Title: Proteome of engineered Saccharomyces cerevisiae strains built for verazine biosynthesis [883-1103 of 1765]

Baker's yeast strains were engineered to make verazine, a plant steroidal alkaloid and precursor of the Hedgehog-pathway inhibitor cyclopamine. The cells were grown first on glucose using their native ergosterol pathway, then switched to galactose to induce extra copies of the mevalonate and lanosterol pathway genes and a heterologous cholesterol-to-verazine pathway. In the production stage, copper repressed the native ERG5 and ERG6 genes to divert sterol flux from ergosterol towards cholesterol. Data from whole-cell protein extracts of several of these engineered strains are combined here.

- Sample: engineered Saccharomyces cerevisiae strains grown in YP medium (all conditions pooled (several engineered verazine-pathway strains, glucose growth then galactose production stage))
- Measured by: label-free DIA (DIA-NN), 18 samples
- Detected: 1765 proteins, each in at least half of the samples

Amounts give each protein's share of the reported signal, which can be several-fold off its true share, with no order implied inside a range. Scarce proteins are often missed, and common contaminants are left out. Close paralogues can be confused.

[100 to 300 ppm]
Alanine aminotransferase, mitochondrial (ALT1) [P52893]; Aspartyl aminopeptidase 4 (APE4) [P38821]; ATP synthase subunit J, mitochondrial (ATP18) [P81450]; F-actin-capping protein subunit alpha (CAP1) [P28495]; F-actin-capping protein subunit beta (CAP2) [P13517]; Nuclear cap-binding protein subunit 2 (CBC2) [Q08920]; T-complex protein 1 subunit epsilon (CCT5) [P40413]; Casein kinase II subunit alpha' (CKA2) [P19454]; Damage response protein 1 (DAP1) [Q12091]; C-8 sterol isomerase ERG2 (ERG2) [P32352]; Translation initiation factor eIF2B subunit beta (GCD7) [P32502]; Glyoxalase I (GLO1) [P50107]; Nuclear polyadenylated RNA-binding protein 4 (HRP1) [Q99383].
Leucine aminopeptidase 2 (LAP2) [Q10740]; Deoxyhypusine hydroxylase (LIA1) [P47120]; MICOS complex subunit MIC19 (MIC19) [P43594]; MICOS subunit MIC26 (MIC26) [P50087]; Ribosome assembly factor MRT4 (MRT4) [P33201]; NAD(P)H-hydrate epimerase (NNR1) [P40165]; Oxysterol-binding protein homolog 7 (OSH7) [P38755]; NADH kinase POS5, mitochondrial (POS5) [Q06892]; Importin subunit beta-3 (PSE1) [P32337]; Cytochrome b-c1 complex subunit 6, mitochondrial (QCR6) [P00127]; Tubulin-specific chaperone A (RBL2) [P48606]; Respiratory growth induced protein 1 (RGI1) [P40043]; DNA-directed RNA polymerase II subunit RPB2 (RPB2) [P08518].
Small ribosomal subunit protein uS14A (RPS29A) [P41057]; Protein translocation protein SEC63 (SEC63) [P14906]; Protein SLY1 (SLY1) [P22213]; Eukaryotic translation initiation factor 1A (TIF11) [P38912]; Mitochondrial import inner membrane translocase subunit TIM8 (TIM8) [P57744]; Probable circularly permuted 1,3-beta-glucanase YJL171C (TOH1) [P46992]; Vacuolar transporter chaperone complex subunit 2 (VTC2) [P43585]; Dolichyl-diphosphooligosaccharide--protein glycosyltransferase subunit WBP1 (WBP1) [P33767]; Uncharacterized protein YBR053C (YBR053C) [P38235]; Endoplasmic reticulum transmembrane protein 1 (YET1) [P35723]; Uncharacterized RNA-binding protein YGR250C (YGR250C) [P53316]; Uncharacterized isomerase YHI9 (YHI9) [P38765]; Uncharacterized protein YNL208W (YNL208W) [P40159].
Uncharacterized protein YOL098C (YOL098C) [Q12496]; Uncharacterized protein YPR148C (YPR148C) [Q06523].

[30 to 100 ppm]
Homocitrate dehydratase, mitochondrial (ACO2) [P39533]; Acyl carrier protein, mitochondrial (ACP1) [P32463]; Altered inheritance of mitochondria protein 19, mitochondrial (AIM19) [P40502]; Altered inheritance of mitochondria protein 36, mitochondrial (AIM36) [Q03798]; Alpha-1,2-mannosyltransferase ALG9 (ALG9) [P53868]; AMP deaminase (AMD1) [P15274]; D-arabinose 1-dehydrogenase (ARA2) [Q04212]; Actin-related protein 2/3 complex subunit 3 (ARC18) [Q05933]; Actin-related protein 2/3 complex subunit 1 (ARC40) [P38328]; Transaminated amino acid decarboxylase (ARO10) [Q06408]; L-asparaginase 1 (ASP1) [P38986]; Ammonia transport outward protein 2 (ATO2) [P32907]; Ammonia transport outward protein 3 (ATO3) [Q12359]; Protein ATP11, mitochondrial (ATP11) [P32453]; Protein BCH1 (BCH1) [Q05029]; (R,R)-butanediol dehydrogenase (BDH1) [P39714]; Probable kynurenine--oxoglutarate transaminase BNA3 (BNA3) [P47039]; Nicotinate-nucleotide pyrophosphorylase [carboxylating] (BNA6) [P43619]; Phosphopantothenate--cysteine ligase CAB2 (CAB2) [P40506]; Phosphopantetheine adenylyltransferase (CAB4) [P53332]; Assembly factor CBP4 (CBP4) [P37267]; Cytochrome B pre-mRNA-processing protein 6 (CBP6) [P07253]; Cell division control protein 10 (CDC10) [P25342]; Cell division control protein 53 (CDC53) [Q12018]; Calcium/calmodulin-dependent protein kinase II (CMK2) [P22517]; Serine/threonine-protein phosphatase 2B catalytic subunit A2 (CMP2) [P14747]; Calcineurin subunit B (CNB1) [P25296]; 2-methoxy-6-polyprenyl-1,4-benzoquinol methylase, mitochondrial (COQ5) [P49017]; Cytochrome c oxidase subunit 1 (COX1) [P00401]; Protein DOA1 (DOA1) [P36037].
Protein DOP1 (DOP1) [Q03921]; Deoxyhypusine synthase (DYS1) [P38791]; Small ribosomal subunit protein mS47 (EHD3) [P28817]; ER membrane protein complex subunit 1 (EMC1) [P25574]; ER membrane protein complex subunit 2 (EMC2) [P47133]; Epsin-2 (ENT2) [Q05785]; 3-keto-steroid reductase ERG27 (ERG27) [Q12452]; Protein ERP1 (ERP1) [Q05359]; Mitochondrial FAD-linked sulfhydryl oxidase ERV1 (ERV1) [P27882]; Peptidyl-prolyl cis-trans isomerase ESS1 (ESS1) [P22696]; Putative redox protein FMP46, mitochondrial (FMP46) [P36141]; Peptidyl-prolyl cis-trans isomerase FPR2 (FPR2) [P32472]; Sideroflexin FSF1 (FSF1) [Q12029]; Family of serine hydrolases 3 (FSH3) [Q99369]; Translation initiation factor eIF2B subunit epsilon (GCD6) [P32501]; Glycine dehydrogenase (decarboxylating), mitochondrial (GCV2) [P49095]; NADP-specific glutamate dehydrogenase 2 (GDH3) [P39708]; Golgi to ER traffic protein 4 (GET4) [Q12125]; ADP-ribosylation factor-binding protein GGA1 (GGA1) [Q06336]; Glycogenin-2 (GLG2) [P47011]; Glycerol-3-phosphate dehydrogenase [NAD(+)] 2, mitochondrial (GPD2) [P41911]; Heterotrimeric G protein gamma subunit GPG1 (GPG1) [P53130]; Monothiol glutaredoxin-3 (GRX3) [Q03835]; ATP-dependent RNA helicase HAS1 (HAS1) [Q03532]; Histidinol-phosphate aminotransferase (HIS5) [P07172]; Glutathione-independent glyoxalase HSP31 (HSP31) [Q04432]; Elongator complex protein 1 (IKI3) [Q06706]; Large ribosomal subunit protein bL19m (IMG1) [P25626]; Protein ISD11 (ISD11) [Q6Q560]; Serine/threonine protein kinase KIN1 (KIN1) [P13185].
Serine palmitoyltransferase 2 (LCB2) [P40970]; Protein LSO2 (LSO2) [Q3E772]; Methionine aminopeptidase 2 (MAP2) [P38174]; Mitochondrial-processing peptidase subunit beta (MAS1) [P10507]; Signal transduction protein MDG1 (MDG1) [P53885]; Mitochondrial genome maintenance protein MGM101 (MGM101) [P32787]; Mitochondrial intermembrane space import and assembly protein 40 (MIA40) [P36046]; MICOS complex subunit MIC10 (MIC10) [Q96VH5]; Post-transcriptional regulator MKT1 (MKT1) [P40850]; Large ribosomal subunit protein bL12m (MNP1) [P53163]; Methylthioribose-1-phosphate isomerase (MRI1) [Q06489]; Small ribosomal subunit protein mS43 (MRP1) [P10662]; Large ribosomal subunit protein mL50 (MRPL13) [Q02204]; Large ribosomal subunit protein mL44 (MRPL3) [P36516]; Large ribosomal subunit protein uL5m (MRPL7) [P36519]; Meiotic sister-chromatid recombination protein 6, mitochondrial (MSC6) [Q08818]; Outer mitochondrial transmembrane helix translocase (MSP1) [P28737]; Methylenetetrahydrofolate dehydrogenase [NAD(+)] (MTD1) [Q02046]; ATP-dependent RNA helicase DOB1 (MTR4) [P47047]; Peptide methionine sulfoxide reductase (MXR1) [P40029]; Myosin-2 (MYO2) [P19524]; Nuclear polyadenylated RNA-binding protein NAB2 (NAB2) [P32505]; Nuclear polyadenylated RNA-binding protein 3 (NAB3) [P38996]; N-terminal acetyltransferase A complex subunit NAT1 (NAT1) [P12945]; H/ACA ribonucleoprotein complex subunit NHP2 (NHP2) [P32495]; Non-histone chromosomal protein 6B (NHP6B) [P11633]; 25S rRNA (cytosine(2870)-C(5))-methyltransferase (NOP2) [P40991]; Phosphatidylglycerol/phosphatidylinositol transfer protein (NPC2) [Q12408]; Nucleoporin NUP159 (NUP159) [P40477]; Fumarate reductase 2 (OSM1) [P21375].
5-oxoprolinase (OXP1) [P28273]; NADPH dehydrogenase 3 (OYE3) [P41816]; Phosphoacetylglucosamine mutase (PCM1) [P38628]; Phosphate system positive regulatory protein PHO81 (PHO81) [P17442]; [PSI+] inducibility protein 3 (PIN3) [Q06449]; Dolichyl-phosphate-mannose--protein mannosyltransferase 1 (PMT1) [P33775]; Purine nucleoside phosphorylase (PNP1) [Q05788]; Pre-mRNA-splicing factor ATP-dependent RNA helicase PRP43 (PRP43) [P53131]; Ribose-phosphate pyrophosphokinase 2 (PRS2) [P38620]; Protein PSP2 (PSP2) [P50109]; tRNA pseudouridine synthase 1 (PUS1) [Q12211]; Periodic tryptophan protein 1 (PWP1) [P21304]; Pyruvate kinase 2 (PYK2) [P52489]; Glutamine-dependent NAD(+) synthetase (QNS1) [P38795]; DNA-binding protein REB1 (REB1) [P21538]; Coatomer subunit delta (RET2) [P43621]; Oligoribonuclease, mitochondrial (REX2) [P54964]; GTP-binding protein RHO3 (RHO3) [Q00245]; Meiotic activator RIM4 (RIM4) [P38741]; [PIN+] prion protein RNQ1 (RNQ1) [P25367]; DNA-directed RNA polymerase I subunit RPA49 (RPA49) [Q01080]; Ribulose-phosphate 3-epimerase (RPE1) [P46969]; Large ribosomal subunit protein eL42A (RPL42A/RPL42B) [P0CX27]; Large ribosomal subunit protein eL8A (RPL8A) [P17076]; 26S proteasome regulatory subunit RPN13 (RPN13) [O13563]; Ribosome quality control complex subunit 2 (RQC2) [Q12532]; Chromatin structure-remodeling complex protein RSC8 (RSC8) [P43609]; Serine/threonine-protein phosphatase 2A 56 kDa regulatory subunit delta isoform (RTS1) [P38903]; Succinate dehydrogenase [ubiquinone] cytochrome b subunit, mitochondrial (SDH3) [P33421]; Coatomer subunit epsilon (SEC28) [P40509].
Phosphoserine phosphatase (SER2) [P42941]; Protein SEY1 (SEY1) [Q99287]; RNA-binding protein SGN1 (SGN1) [P40561]; Serine/threonine-protein phosphatase PP1-1 (SIT4) [P20604]; Protein SLA2 (SLA2) [P33338]; Mitogen-activated protein kinase SLT2/MPK1 (SLT2) [Q00772]; Synaptobrevin homolog 2 (SNC2) [P33328]; Probable glutathione-independent glyoxalase SNO4 (SNO4/HSP33/HSP32) [Q04902]; Sorting nexin-4 (SNX4) [P47057]; 6-phosphogluconolactonase-like protein 1 (SOL1) [P50278]; Transcription factor SPN1 (SPN1) [Q06505]; Sporulation-specific wall maturation protein (SPS100) [P13130]; Inner nuclear membrane protein SRC1 (SRC1) [Q03707]; Signal recognition particle subunit SRP68 (SRP68) [P38687]; Signal recognition particle subunit SRP72 (SRP72) [P38688]; Sec sixty-one protein homolog (SSH1) [P38353]; Protein SSP120 (SSP120) [P39931]; RNA polymerase II transcriptional coactivator SUB1 (SUB1) [P54000]; Ceramide-binding protein SVF1 (SVF1) [Q05515]; Oxysterol-binding protein homolog 1 (SWH1) [P35845]; Transcription initiation factor TFIID subunit 14 (TAF14) [P35189]; Peroxisomal acyl-coenzyme A thioester hydrolase 1 (TES1) [P41903]; Protein THO1 (THO1) [P40040]; Mitochondrial import inner membrane translocase subunit TIM13 (TIM13) [P53299]; Mitochondrial import inner membrane translocase subunit TIM23 (TIM23) [P32897]; Mitochondrial import inner membrane translocase subunit TIM9 (TIM9) [O74700]; Protein TMA108 (TMA108) [P40462]; Mitochondrial import receptor subunit TOM5 (TOM5) [P80967]; Prolyl 3,4-dihydroxylase TPA1 (TPA1) [P40032]; Golgi apparatus membrane protein TVP18 (TVP18) [Q04767].
UBX domain-containing protein 4 (UBX4) [P54730]; Ubiquitin fusion degradation protein 1 (UFD1) [P53044]; E4 ubiquitin-protein ligase UFD2 (UFD2) [P54860]; ULP1-interacting protein 4 (UIP4) [Q08926]; CTP synthase 1 (URA7) [P28274]; V-type proton ATPase subunit d (VMA6) [P32366]; V-type proton ATPase subunit F (VMA7) [P39111]; V-type proton ATPase subunit D (VMA8) [P32610]; Intermembrane lipid transfer protein VPS13 (VPS13) [Q07878]; Pyridoxal phosphate homeostasis protein (YBL036C) [P38197]; Uncharacterized protein YBR085C-A (YBR085C-A) [O43137]; FAS1 domain-containing protein YDR262W (YDR262W) [Q12331]; Putative elongation factor 1 gamma homolog (YGR201C) [P42936]; Uncharacterized protein YGR266W (YGR266W) [P53326]; Citrate/oxoglutarate carrier protein (YHM2) [Q04013]; Uncharacterized protein YHR097C (YHR097C) [P38809]; Succinate dehydrogenase [ubiquinone] flavoprotein subunit 2, mitochondrial (YJL045W) [P47052]; S-formylglutathione hydrolase (YJL068C) [P40363]; Monoglyceride lipase (YJU3) [P28321]; Prefoldin subunit 6 (YKE2) [P52553]; Uncharacterized protein YLR361C-A (YLR361C-A) [Q3E795]; Alpha-ketoglutarate dehydrogenase subunit 4, mitochondrial (YMR31) [P19955]; UPF0674 endoplasmic reticulum membrane protein YNR021W (YNR021W) [P53723]; Probable dipeptidyl peptidase 3 (YOL057W) [Q08225]; Uncharacterized protein YOR020W-A (YOR020W-A) [Q3E824]; Uncharacterized protein YOR289W (YOR289W) [Q12012]; GTP-binding protein YPT52 (YPT52) [P36018]; ADP-ribose pyrophosphatase (YSA1) [Q01976]; Mitochondrial inner membrane m-AAA protease component YTA12 (YTA12) [P40341]; Ribosome biogenesis protein YTM1 (YTM1) [Q12024].